**ADA (Adenosine deaminase), Macaca mulatta [F7AJ20]**

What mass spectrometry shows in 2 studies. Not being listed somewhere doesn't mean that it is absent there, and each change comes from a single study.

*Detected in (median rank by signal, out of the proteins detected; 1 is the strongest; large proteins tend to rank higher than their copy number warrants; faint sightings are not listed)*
- adrenal gland	#170 of 7100 (1 study)
- thymus	#240 of 6800 (1 study)
- spleen	#660 of 6400 (1 study)
- duodenum	#700 of 5900 (1 study)
- lung	#930 of 6200 (1 study)
- stomach	#1100 of 6600 (1 study)
- skin of back	#1800 of 5300 (1 study)
- kidney	#2000 of 5900 (1 study)
- hypothalamus	#2100 of 6100 (1 study)
- cecum	#2500 of 6500 (1 study)
- frontal pole	#2700 of 6000 (1 study)
- facial skin	#2200 of 3400 (1 study)
- hippocampus	#2800 of 5800 (1 study)
- supramarginal gyrus	#2900 of 6200 (1 study)
- ileocecum	#2800 of 5300 (1 study)
- thyroid gland	#3100 of 5000 (1 study)
- superior temporal gyrus	#3400 of 6000 (1 study)
- carotid artery	#3100 of 4500 (1 study)

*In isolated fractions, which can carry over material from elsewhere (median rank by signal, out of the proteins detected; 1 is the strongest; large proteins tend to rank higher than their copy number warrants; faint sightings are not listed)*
- amniotic fluid, depleted of abundant proteins	#250 of 1300 (1 study)

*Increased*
- gestation day 110 vs day 85 [albumin-depleted amniotic fluid from pregnant rhesus macaques]: 3.7-fold (n=7)
- gestation day 135 vs day 85 [albumin-depleted amniotic fluid from pregnant rhesus macaques]: 5.5-fold (n=7)